Title: Integral membrane protein 2 (ITM2B) in Macaca mulatta

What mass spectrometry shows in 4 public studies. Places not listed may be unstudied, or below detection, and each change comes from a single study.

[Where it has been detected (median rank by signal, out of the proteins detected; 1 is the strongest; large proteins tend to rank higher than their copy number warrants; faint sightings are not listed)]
seminal plasma	no. 250 of 1600 (1 study)
cerebrospinal fluid	no. 410 of 750 (1 study)
lung	no. 3200 of 6200 (1 study)
carotid artery	no. 3000 of 4500 (1 study)
aortic arch	no. 3200 of 4800 (1 study)
supramarginal gyrus	no. 3600 of 6200 (1 study)
hypothalamus	no. 3700 of 6100 (1 study)
hippocampus	no. 3600 of 5800 (1 study)
pituitary gland	no. 4200 of 7200 (1 study)
superior temporal gyrus	no. 4000 of 6000 (1 study)

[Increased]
gestation day 110 vs day 85 [albumin-depleted amniotic fluid from pregnant rhesus macaques]: 1.7-fold (n=7)
gestation day 135 vs day 85 [albumin-depleted amniotic fluid from pregnant rhesus macaques]: 2.4-fold (n=7)
elderly (23-27 years) vs juvenile (3 years) [aortic arch of female rhesus macaques]: 5.6-fold (n=4)
elderly (23-27 years) vs young adult (7-8 years) [aortic arch of female rhesus macaques]: 3.6-fold (n=4)